**Gallus gallus RFTN1 (Raftlin)**

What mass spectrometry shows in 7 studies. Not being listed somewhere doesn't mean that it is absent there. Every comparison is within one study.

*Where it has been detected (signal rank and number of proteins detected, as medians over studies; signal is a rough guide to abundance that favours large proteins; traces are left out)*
  DT40 cells; #840 of 5100 (2 studies, 490 to 1200)
  bursa of Fabricius (Gallus gallus with Reticuloendotheliosis virus); #1300 of 5600 (1 study)
  brain; #2600 of 6300 (1 study)
  liver; #3000 of 5300 (1 study)
  chondrogenic micromass culture; #4000 of 5900 (1 study)

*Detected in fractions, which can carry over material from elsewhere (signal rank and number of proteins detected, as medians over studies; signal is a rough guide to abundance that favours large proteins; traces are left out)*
  DT40 cells, chromatin; #1100 of 4200 (1 study)

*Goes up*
  day 15 vs day 1 of chondrogenic culture [chondrogenic micromass cultures from chicken embryonic limb bud chondroprogenitor cells]: 1.9-fold (n=3)
  day 6 vs day 1 of chondrogenic culture [chondrogenic micromass cultures from chicken embryonic limb bud chondroprogenitor cells]: 2-fold (n=3)

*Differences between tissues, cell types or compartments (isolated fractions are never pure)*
  migrasomes (collagen) vs cell body [Gallus gallus embryo cells]: 4-fold higher (n=3)